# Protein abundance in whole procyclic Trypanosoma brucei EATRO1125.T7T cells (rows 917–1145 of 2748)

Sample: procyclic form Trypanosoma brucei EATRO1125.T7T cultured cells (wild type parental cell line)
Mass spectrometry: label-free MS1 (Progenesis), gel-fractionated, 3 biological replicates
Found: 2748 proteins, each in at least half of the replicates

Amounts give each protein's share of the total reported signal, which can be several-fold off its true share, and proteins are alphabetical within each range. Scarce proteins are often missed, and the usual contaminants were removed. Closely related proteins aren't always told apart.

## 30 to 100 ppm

| id | protein |
| --- | --- |
| CFAP44 | Cilia- and flagella-associated protein 44 |
| ELO2 | Fatty acid elongase 2 |
| ELO3 | Fatty acid elongase 3 |
| H2F2 | REH2-associated factor 2 |
| PIFTC3 | Intraflagellar transport protein 56 homolog |
| Tb11.v5.0325.1-p1 | retrotransposon hot spot (RHS) protein, putative |
| Tb11.v5.0326.1-p1 | retrotransposon hot spot (RHS) protein, putative |
| Tb11.v5.0337.1-p1 | hypothetical protein, conserved |
| Tb11.v5.0489.1-p1 | retrotransposon hot spot (RHS) protein, putative |
| Tb11.v5.0594.1-p1 | retrotransposon hot spot (RHS) protein, putative |
| TB927.1.1710 | transmembrane protein, conserved |
| TB927.1.2210 | nucleosome assembly protein (NAP), putative |
| TB927.1.2750 | Uncharacterized protein |
| TB927.1.3170 | CHORD, putative |
| TB927.1.4050 | ser/thr protein phosphatase, putative |
| TB927.1.5000 | Uncharacterized protein |
| Tb927.10.10010:mRNA-p1 | mRNA turnover protein 4 homolog, putative |
| Tb927.10.10880:mRNA-p1 | ATP-binding cassette sub-family F member 1, putative |
| Tb927.10.11030:mRNA-p1 | Archaic translocase of outer membrane 11 kDa subunit |
| Tb927.10.11310:mRNA-p1 | intraflagellar transport protein 57/55 |
| Tb927.10.11970:mRNA-p1 | glutamine aminotransferase (GlnAT) |
| Tb927.10.12960:mRNA-p1 | Ras-related protein Rab5A |
| Tb927.10.13110:mRNA-p1 | Outer arm dynein light chain 7 |
| Tb927.10.13130:mRNA-p1 | UTP-glucose-1-phosphate uridylyltransferase |
| Tb927.10.13510:mRNA-p1 | zinc metallopeptidase, putative |
| Tb927.10.13950:mRNA-p1 | tubulin-specific chaperone, putative |
| Tb927.10.14040:mRNA-p1 | vacuolar ATP synthase subunit c, putative |
| Tb927.10.14180:mRNA-p1 | protein transport protein SEC13 |
| Tb927.10.14330:mRNA-p1 | Utp14 protein, putative |
| Tb927.10.1450:mRNA-p1 | plectin, putative |
| Tb927.10.14530:mRNA-p1 | 19S proteasome non-atpase subunit 8 |
| Tb927.10.14990:mRNA-p1 | intraflagellar transport protein 80 |
| Tb927.10.15330:mRNA-p1 | CYTH domain containing protein, putative |
| Tb927.10.15520:mRNA-p1 | signal recognition particle protein, putative |
| Tb927.10.15720:mRNA-p1 | proteasome regulatory non-ATP-ase subunit 9 |
| Tb927.10.15790:mRNA-p1 | CHCH domain containing protein, putative |
| Tb927.10.1660:mRNA-p1 | hypothetical protein, conserved |
| Tb927.10.2900:mRNA-p1 | importin beta-1 subunit, putative |
| Tb927.10.3280:mRNA-p1 | 60S ribosomal proteins L38, putative |
| Tb927.10.3500:mRNA-p1 | splicing factor u2af 65 kda subunit |
| Tb927.10.3760:mRNA-p1 | vacuolar ATP synthase subunit d, putative |
| Tb927.10.3790:mRNA-p1 | hypothetical protein, conserved |
| Tb927.10.4330:mRNA-p1 | 2-oxoisovalerate dehydrogenase beta subunit, mitochondrial precursor, putative |
| Tb927.10.4710:mRNA-p1 | proteasome subunit beta type-2, putative |
| Tb927.10.5050:mRNA-p1 | mitochondrial ATP synthase epsilon chain |
| Tb927.10.5930:mRNA-p1 | NEK family Serine/threonine-protein kinase, putative |
| Tb927.10.6190:mRNA-p1 | aldehyde dehydrogenase, putative |
| Tb927.10.6440:mRNA-p1 | phosphomannomutase |
| Tb927.10.660:mRNA-p1 | 2-oxoisovalerate dehydrogenase alpha subunit, putative |
| Tb927.10.6800:mRNA-p1 | developmentally regulated GTP-binding protein, putative |
| Tb927.10.6940:mRNA-p1 | Dipeptidyl-peptidase 8-like, putative |
| Tb927.10.7290:mRNA-p1 | Flagellar Member 2 |
| Tb927.10.7420:mRNA-p1 | bromodomain factor 2 protein, putative |
| Tb927.10.8590:mRNA-p1 | flagellum transition zone component |
| Tb927.10.8630:mRNA-p1 | Sucrase/ferredoxin-like, putative |
| Tb927.10.8930:mRNA-p1 | paraflagellar rod component, putative |
| Tb927.10.9650:mRNA-p1 | Nucleoporin NUP152 |
| Tb927.11.10540:mRNA-p1 | hypothetical protein, conserved |
| Tb927.11.11475:mRNA-p1 | ribosomal protein S14p/S29e |
| Tb927.11.11770:mRNA-p1 | Eukaryotic translation initiation factor 4E-3 |
| Tb927.11.12150:mRNA-p1 | flagellar pocket cytoskeletal protein bilbo1 |
| Tb927.11.1370:mRNA-p1 | Dithiol glutaredoxin 1 |
| Tb927.11.14200:mRNA-p1 | ubiquitin-conjugating enzyme CDC34 |
| Tb927.11.14590:mRNA-p1 | G5-interacting protein |
| Tb927.11.15040:mRNA-p1 | Chaperonin HSP60, mitochondrial |
| Tb927.11.15230:mRNA-p1 | cytosolic coat protein, putative |
| Tb927.11.15270:mRNA-p1 | phosphopantetheine adenylyltransferase, putative |
| Tb927.11.16770:mRNA-p1 | glucosamine-6-phosphate isomerase, putative |
| Tb927.11.16890:mRNA-p1 | Tetratricopeptide-like helical domain containing protein |
| Tb927.11.1740:mRNA-p1 | intraflagellar transport protein 88 |
| Tb927.11.20380:pseudogenic_transcript-p1 | variant surface glycoprotein (VSG, pseudogene), putative |
| Tb927.11.2260:mRNA-p1 | Eukaryotic translation initiation factor 4E-1 |
| Tb927.11.3120:mRNA-p1 | nucleolar GTP-binding protein 1 |
| Tb927.11.3400:mRNA-p1 | hypothetical protein, conserved |
| Tb927.11.3660:mRNA-p1 | dynein light chain Tctex-type, putative |
| Tb927.11.370:mRNA-p1 | repressor activator protein 1 |
| Tb927.11.4320:mRNA-p1 | Uncharacterized ACR, COG1678, putative |
| Tb927.11.5000:mRNA-p1 | Dynein intermediate chain 1, axonemal |
| Tb927.11.5140:mRNA-p1 | ubiquitin carboxyl-terminal hydrolase, putative |
| Tb927.11.5230:mRNA-p1 | hypothetical protein, conserved |
| Tb927.11.5300:mRNA-p1 | Kinesin-13 3, putative |
| Tb927.11.5400:mRNA-p1 | signal recognition particle 54 kDa |
| Tb927.11.5600:mRNA-p1 | Archaic Translocase of outer membrane 14 kDa subunit |
| Tb927.11.600:mRNA-p1 | Mitochondrial ATP synthase subunit, putative |
| Tb927.11.6040:mRNA-p1 | Nodulin-like, putative |
| Tb927.11.6130:mRNA-p1 | SKP1-like protein |
| Tb927.11.6390:mRNA-p1 | START domain containing protein, putative |
| Tb927.11.6420:mRNA-p1 | hypothetical protein, conserved |
| Tb927.11.6430:mRNA-p1 | hypothetical protein, conserved |
| Tb927.11.6810:mRNA-p1 | tubulin-tyrsoine ligase-like protein, putative |
| Tb927.11.7100:mRNA-p1 | cytoplasmic translation machinery associated protein, putative |
| Tb927.11.7420:mRNA-p1 | phosphoadenosine phosphosulfate reductase-like protein |
| Tb927.11.7840:mRNA-p1 | ribonucleoside-diphosphate reductase large chain |
| Tb927.11.8050:mRNA-p1 | Sas10/Utp3/C1D family/Sas10 C-terminal domain containing protein, putative |
| Tb927.11.8060:mRNA-p1 | SNARE associated Golgi protein, putative |
| Tb927.11.8090:mRNA-p1 | protein phosphatase 1, putative |
| Tb927.11.8870:mRNA-p1 | DEAD-box ATP-dependent RNA helicase, mitochondrial |
| Tb927.11.8880:mRNA-p1 | tRNA threonylcarbamoyl adenosine modification protein, Sua5/YciO/YrdC/YwlC family, putative |
| Tb927.11.9080:mRNA-p1 | Nucleolar protein 136 |
| Tb927.11.9450:mRNA-p1 | cyclophilin type peptidyl-prolyl cis-trans isomerase, putative |
| Tb927.11.9670:mRNA-p1 | aminomethyltransferase, mitochondrial, putative |
| Tb927.11.9720:mRNA-p1 | 40S ribosomal protein S27, putative |
| Tb927.11.9910:mRNA-p1 | Domain of unknown function (DUF3846)/TPR repeat, putative |
| Tb927.2.100:mRNA-p1 | retrotransposon hot spot protein 1 (RHS1), putative |
| Tb927.2.3610:mRNA-p1 | Mitochondrial ATP synthase subunit, putative |
| Tb927.2.4445:mRNA-p1 | hypothetical protein, conserved |
| Tb927.2.4830:mRNA-p1 | TFIIF-stimulated CTD phosphatase, putative |
| Tb927.2.6050:mRNA-p1 | beta prime COP protein |
| Tb927.3.1110:mRNA-p1 | Putative intraflagellar transport protein A1 |
| Tb927.3.1420:mRNA-p1 | hypothetical protein, conserved |
| Tb927.3.1720:mRNA-p1 | hypothetical protein, conserved |
| Tb927.3.1900:mRNA-p1 | conserved protein, unknown function |
| Tb927.3.2180:mRNA-p1 | Mitochondrial ATP synthase subunit, putative |
| Tb927.3.2440:mRNA-p1 | AGC essential kinase 1 |
| Tb927.3.3610:mRNA-p1 | peroxisomal targeting signal 2 receptor, putative |
| Tb927.3.4760:mRNA-p1 | dynamin-1-like protein |
| Tb927.3.4850:mRNA-p1 | enoyl-CoA hydratase, mitochondrial precursor, putative |
| Tb927.3.4920:mRNA-p1 | LETM1 and EF-hand domain-containing protein 1, putative |
| Tb927.3.4940:mRNA-p1 | 5-histidylcysteine sulfoxide synthase, putative |
| Tb927.3.4970:mRNA-p1 | hypothetical protein, conserved |
| Tb927.3.5010:mRNA-p1 | hypothetical protein, conserved |
| Tb927.3.5060:mRNA-p1 | Ankyrin repeats (many copies)/Ankyrin repeats (3 copies), putative |
| Tb927.3.640:mRNA-p1 | hypothetical protein, conserved |
| Tb927.3.960:mRNA-p1 | protein transport protein Sec61 gamma subunit, putative |
| Tb927.4.1540:mRNA-p1 | NAD dependent epimerase/dehydratase family, putative |
| Tb927.4.1850:mRNA-p1 | hypothetical protein, conserved |
| Tb927.4.2110:mRNA-p1 | protein phosphatase 2C, putative |
| Tb927.4.2240:mRNA-p1 | Aminotransferase class IV, putative |
| Tb927.4.2450:mRNA-p1 | protein disulfide isomerase 1 |
| Tb927.4.3790:mRNA-p1 | ubiquitin carboxyl-terminal hydrolase, putative |
| Tb927.4.3840:mRNA-p1 | nucleolar protein, putative |
| Tb927.4.3850:mRNA-p1 | NLE (NUC135) domain/WD domain, G-beta repeat, putative |
| Tb927.4.4040:mRNA-p1 | hypothetical protein, conserved |
| Tb927.4.430:mRNA-p1 | proteasome beta 7 subunit |
| Tb927.4.4690:mRNA-p1 | hypothetical protein, conserved |
| Tb927.4.720:mRNA-p1 | hypothetical protein, conserved |
| Tb927.5.1120:mRNA-p1 | Phage tail fibre repeat, putative |
| Tb927.5.1300:mRNA-p1 | V-type proton ATPase subunit a, putative |
| Tb927.5.1360:mRNA-p1 | nucleoside 2-deoxyribosyltransferase |
| Tb927.5.1490:mRNA-p1 | Eukaryotic translation initiation factor 4 gamma 1 |
| Tb927.5.1780:mRNA-p1 | hypothetical protein, conserved |
| Tb927.5.2190:mRNA-p1 | META domain/Domain of unknown function (DUF1935), putative |
| Tb927.5.2780:mRNA-p1 | mitochondrial DNA polymerase beta |
| Tb927.5.3030:mRNA-p1 | Intraflagellar transport protein 121 |
| Tb927.5.3120:mRNA-p1 | eukaryotic translation initiation factor 2 beta subunit, putative |
| Tb927.5.3450:mRNA-p1 | eukaryotic translation initiation factor eIF2A, putative |
| Tb927.5.3830 | Dihydroorotate dehydrogenase (fumarate) |
| Tb927.6.1030:mRNA-p1 | cysteine peptidase, Clan CA, family C1, Cathepsin L-like |
| Tb927.6.1480:mRNA-p1 | hypothetical protein, conserved |
| Tb927.6.1770:mRNA-p1 | kinesin, putative |
| Tb927.6.1990:mRNA-p1 | hypothetical protein, conserved |
| Tb927.6.2390:mRNA-p1 | conserved hypothetical protein, putative |
| Tb927.6.2460:mRNA-p1 | ubiquitin fusion degradation protein 2, putative |
| Tb927.6.2490:mRNA-p1 | succinate dehydrogenase subunit 7 |
| Tb927.6.2510:mRNA-p1 | Succinate dehydrogenase assembly factor 2, mitochondrial |
| Tb927.6.3630:mRNA-p1 | sphingosine 1-phosphate lyase, putative |
| Tb927.6.3870:mRNA-p1 | RNA-binding protein, putative |
| Tb927.6.4210:mRNA-p1 | aldehyde dehydrogenase, putative |
| Tb927.6.4380:mRNA-p1 | Protein of unknown function (DUF544), putative |
| Tb927.6.4430:mRNA-p1 | homoserine kinase |
| Tb927.6.4530:mRNA-p1 | RNA-binding protein, putative |
| Tb927.6.4630:mRNA-p1 | kinetoplastid-specific phospho-protein phosphatase, putative |
| Tb927.6.4970:mRNA-p1 | serine/arginine-rich protein specific kinase SRPK, putative |
| Tb927.6.5090:mRNA-p1 | hypothetical protein, conserved |
| Tb927.6.740:mRNA-p1 | ATP-dependent DEAH-box RNA helicase, putative |
| Tb927.6.850:mRNA-p1 | ccr4-not transcription complex subunit 2 |
| Tb927.7.1500:mRNA-p1 | Cytosolic Fe-S cluster assembly factor CFD1, putative |
| Tb927.7.1920:mRNA-p1 | paraflagellar rod component, putative |
| Tb927.7.2120:mRNA-p1 | hypothetical protein, conserved |
| Tb927.7.2360:mRNA-p1 | N-acetyltransferase, putative |
| Tb927.7.2500:mRNA-p1 | proteasome regulatory ATPase subunit 1 |
| Tb927.7.270:mRNA-p1 | Ribosome production factor 2 homolog |
| Tb927.7.2740:mRNA-p1 | hypothetical protein, conserved |
| Tb927.7.320:mRNA-p1 | RNA-binding protein 8 |
| Tb927.7.3590:mRNA-p1 | conserved protein |
| Tb927.7.3620:mRNA-p1 | tyrosyl-tRNA synthetase |
| Tb927.7.4000:mRNA-p1 | glutathione synthetase, putative |
| Tb927.7.4220:mRNA-p1 | WD domain, G-beta repeat/Dip2/Utp12 Family, putative |
| Tb927.7.4290:mRNA-p1 | Nuclear distribution protein C homolog |
| Tb927.7.4500:mRNA-p1 | PX domain containing protein, putative |
| Tb927.7.4550:mRNA-p1 | Mitochondrial ribosomal protein L7/L12 |
| Tb927.7.5210:mRNA-p1 | Putative Phosphatase/Protein of unknown function DUF89, putative |
| Tb927.7.5340:mRNA-p1 | cAMP response protein 3 |
| Tb927.7.6270:mRNA-p1 | peptidase t, putative |
| Tb927.7.6640:mRNA-p1 | hypothetical protein, conserved |
| Tb927.7.6680:mRNA-p1 | STE/STE11 serine/threonine-protein kinase, putative |
| Tb927.7.6850:mRNA-p1 | trans-sialidase |
| Tb927.7.7050:mRNA-p1 | hypothetical protein, conserved |
| Tb927.7.7210:mRNA-p1 | Present in the outer mitochondrial membrane proteome 37 |
| Tb927.7.900:mRNA-p1 | hypothetical protein, conserved |
| Tb927.7.990:mRNA-p1 | chaperone protein DnaJ, putative |
| Tb927.8.1420:mRNA-p1 | acyl-CoA dehydrogenase, mitochondrial precursor, putative |
| Tb927.8.1440:mRNA-p1 | maoC-like dehydratase, putative |
| Tb927.8.1840:mRNA-p1 | Sec7 domain containing protein, putative |
| Tb927.8.2200:mRNA-p1 | terbinafine resistance locus protein (yip1), putative |
| Tb927.8.2470:mRNA-p1 | hypothetical protein, conserved |
| Tb927.8.3100:mRNA-p1 | coronin, putative |
| Tb927.8.4220:mRNA-p1 | hypothetical protein, conserved |
| Tb927.8.4450:mRNA-p1 | RNA-binding protein, putative |
| Tb927.8.4580:mRNA-p1 | Basal body protein |
| Tb927.8.5250:mRNA-p1 | delta-coat protein, putative |
| Tb927.8.5380:mRNA-p1 | ubiquitin fold modifier protein, putative |
| Tb927.8.6640:mRNA-p1 | Male sterility protein, putative |
| Tb927.8.7170:mRNA-p1 | inositol polyphosphate 1-phosphatase, putative |
| Tb927.8.7350:mRNA-p1 | trans-sialidase, putative |
| Tb927.8.750:mRNA-p1 | nucleolar RNA-binding protein, putative |
| Tb927.8.8300:mRNA-p1 | amino acid transporter, putative |
| Tb927.8.990:mRNA-p1 | RNA-binding protein 33 (RNA-binding motif protein 33) |
| Tb927.9.10350:mRNA-p1 | Snf7, putative |
| Tb927.9.10530:mRNA-p1 | Flagellum attachment zone protein 4 |
| Tb927.9.10560:mRNA-p1 | Archaic Translocase of outer membrane 19 kDa subunit |
| Tb927.9.10830:mRNA-p1 | metal dependent 5'-nucleotidase |
| Tb927.9.11000:mRNA-p1 | ras-related protein RAB7, putative |
| Tb927.9.11110:mRNA-p1 | U5 snRNA-associated splicing factor |
| Tb927.9.11600:mRNA-p1 | glycosomal membrane protein |
| Tb927.9.11850:mRNA-p1 | structural maintenance of chromosome 1, putative |
| Tb927.9.12290:mRNA-p1 | Peroxin 19 |
| Tb927.9.13520:mRNA-p1 | Importin 1 |
| Tb927.9.1520:mRNA-p1 | hypothetical protein, conserved |
| Tb927.9.2390:mRNA-p1 | hypothetical protein, conserved |
| Tb927.9.2450:mRNA-p1 | electon transport protein SCO1/SCO2, putative |
| Tb927.9.2580:mRNA-p1 | deoxyhypusine hydroxylase, putative |
| Tb927.9.6210:mRNA-p1 | arginine kinase |
| Tb927.9.6290:mRNA-p1 | arginine kinase |
| Tb927.9.6650:mRNA-p1 | tRNA synthetases class II (A)/Threonyl and Alanyl tRNA synthetase second additional domain containing protein, putative |
| Tb927.9.7520:mRNA-p1 | hypothetical protein, conserved |
| Tb927.9.8200:mRNA-p1 | Pescadillo N-terminus/BRCA1 C Terminus (BRCT) domain containing protein, putative |
| Tb927.9.8950:mRNA-p1 | metallo- peptidase, Clan M- Family M48 |
| Tb927.9.9810:mRNA-p1 | hypothetical protein, conserved |